**Proteome of NOD versus C57BL/6 mouse embryonic stem cell lines grown in 2i medium**

Embryonic stem cell lines were newly derived from non-obese diabetic (NOD) mice, which spontaneously develop autoimmune type 1 diabetes, and from C57BL/6 (B6) mice, which do not. All lines were grown without feeder cells in 2i medium, which holds mouse ES cells in a naive pluripotent state by inhibiting MEK and GSK3. The comparison asks whether the genetic background that predisposes to diabetes already shapes protein expression at this early embryonic stage.

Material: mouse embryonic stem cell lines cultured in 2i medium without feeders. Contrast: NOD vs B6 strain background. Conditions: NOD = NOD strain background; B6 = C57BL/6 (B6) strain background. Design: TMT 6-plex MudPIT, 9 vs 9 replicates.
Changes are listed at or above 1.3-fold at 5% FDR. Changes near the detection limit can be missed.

Of 3220 proteins compared, 31 were higher and 49 lower in “NOD” than in “B6”.

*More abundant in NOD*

| gene name | protein | fold |
| --- | --- | --- |
| Crygd | Gamma-crystallin D | 2.6x |
| 1700013H16Rik | 1700013H16Rik Novel protein similar to synaptonemal complex protein 3 (Sycp3) (1700013H16Rik) | 2.4x |
| Ftl1 | Ferritin light chain 1 | 1.9x |
| Idh1 | Isocitrate dehydrogenase [NADP] cytoplasmic | 1.9x |
| Fkbp15 | FK506-binding protein 15 | 1.8x |
| Myof | Myoferlin | 1.8x |
| Adi1 | Acireductone dioxygenase | 1.7x |
| Ciapin1 | Anamorsin | 1.6x |
| Cyb5a | Cytochrome b5 | 1.6x |
| Nefh | Neurofilament heavy polypeptide | 1.6x |
| Krt8 | Keratin, type II cytoskeletal 8 | 1.6x |
| Bag3 | BAG family molecular chaperone regulator 3 | 1.6x |
| Hspb8 | Heat shock protein beta-8 | 1.5x |
| Stmn1 | Stathmin | 1.5x |
| Nnt | NAD(P) transhydrogenase, mitochondrial | 1.5x |
| Vim | Vimentin | 1.4x |
| Gss | Glutathione synthetase | 1.4x |
| Ckmt2 | Creatine kinase S-type, mitochondrial | 1.4x |
| Stmn2 | Stathmin-2 | 1.4x |
| Asph | Aspartyl/asparaginyl beta-hydroxylase | 1.4x |
| Cd63 | CD63 antigen | 1.4x |
| Zscan4f | Zinc finger and SCAN domain containing protein 4F | 1.4x |
| Ktn1 | Kinectin | 1.4x |
| Ckm | Creatine kinase M-type | 1.4x |
| Anxa2 | Annexin A2 | 1.4x |
| Cox7a2l | Cytochrome c oxidase subunit 7A2-like, mitochondrial | 1.3x |
| Eno1 | Alpha-enolase | 1.3x |
| Eno3 | Beta-enolase | 1.3x |
| Dpp7 | Dipeptidyl peptidase 2 | 1.3x |
| Trir | Telomerase RNA component interacting RNase | 1.3x |
| Shcbp1 | SHC SH2 domain-binding protein 1 | 1.3x |

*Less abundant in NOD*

| gene | protein name | fold |
| --- | --- | --- |
| Gsto1 | Glutathione S-transferase omega-1 | 3x |
| Dpysl3 | Dihydropyrimidinase-related protein 3 | 2x |
| Gm2a | Ganglioside GM2 activator | 1.7x |
| Thyn1 | Thymocyte nuclear protein 1 | 1.6x |
| Uchl1 | Ubiquitin carboxyl-terminal hydrolase isozyme L1 | 1.6x |
| Ggct | Gamma-glutamylcyclotransferase | 1.6x |
| Pgm1 | Phosphoglucomutase-1 | 1.6x |
| Noc3l | Nucleolar complex protein 3 homolog | 1.6x |
| Pls3 | Plastin-3 | 1.6x |
| Cobl | Protein cordon-bleu | 1.6x |
| Gpi | Glucose-6-phosphate isomerase | 1.5x |
| Bcam | Basal cell adhesion molecule | 1.5x |
| Dhrs7 | Dehydrogenase/reductase SDR family member 7 | 1.5x |
| Cald1 | Cald1 Protein Cald1 | 1.5x |
| Tdrd12 | Putative ATP-dependent RNA helicase TDRD12 | 1.5x |
| Pitrm1 | Presequence protease, mitochondrial | 1.5x |
| Tk1 | Thymidine kinase, cytosolic | 1.5x |
| Rnaseh2c | Ribonuclease H2 subunit C | 1.5x |
| Smtnl2 | Smoothelin-like protein 2 | 1.5x |
| Mcam | Cell surface glycoprotein MUC18 | 1.5x |
| Gstp1 | Glutathione S-transferase P 1 | 1.4x |
| Anxa6 | Annexin A6 | 1.4x |
| Slc25a20 | Mitochondrial carnitine/acylcarnitine carrier protein | 1.4x |
| Pvr | Pvr Poliovirus receptor | 1.4x |
| Cth | Cystathionine gamma-lyase | 1.4x |
| Gdf3 | Growth/differentiation factor 3 | 1.4x |
| S100a13 | Protein S100-A13 | 1.4x |
| Acsf2 | Medium-chain acyl-CoA ligase ACSF2, mitochondrial | 1.4x |
| Glb1 | Beta-galactosidase | 1.4x |
| P4hb | Protein disulfide-isomerase | 1.4x |
| Palm3 | Paralemmin-3 | 1.4x |
| Nherf1 | Na(+)/H(+) exchange regulatory cofactor NHE-RF1 | 1.3x |
| Pygb | Glycogen phosphorylase, brain form | 1.3x |
| Sec24c | Sec24c SEC24 related gene family, member C (S. cerevisiae), isoform CRA_a | 1.3x |
| Uhrf1 | E3 ubiquitin-protein ligase UHRF1 | 1.3x |
| F6SAC3 | Gm1840 Glucose-6-phosphate isomerase | 1.3x |
| Ska1 | SKA complex subunit 1 | 1.3x |
| Gaa | Lysosomal alpha-glucosidase | 1.3x |
| Galk1 | Galactokinase | 1.3x |
| Cdk6 | Cyclin-dependent kinase 6 | 1.3x |
| Pnp | Purine nucleoside phosphorylase | 1.3x |
| Hmgn5 | High mobility group nucleosome-binding domain-containing protein 5 | 1.3x |
| Gnpnat1 | Glucosamine 6-phosphate N-acetyltransferase | 1.3x |
| Fads1 | Acyl-CoA (8-3)-desaturase | 1.3x |
| Vdac1 | Non-selective voltage-gated ion channel VDAC1 | 1.3x |
| Hmgn2 | Non-histone chromosomal protein HMG-17 | 1.3x |
| Dpysl2 | Dihydropyrimidinase-related protein 2 | 1.3x |
| Capg | Macrophage-capping protein | 1.3x |
| Ngdn | Neuroguidin | 1.3x |

Gamma-crystallin D shows the largest rise in NOD cells, and glutathione S-transferase omega-1 the largest fall. The higher NAD(P) transhydrogenase in NOD fits the Nnt deletion carried by C57BL/6J mice, a reminder that these are inbred-strain differences. Coding polymorphisms between the strains can change which peptides are detected, so some apparent abundance differences may reflect sequence variants rather than expression.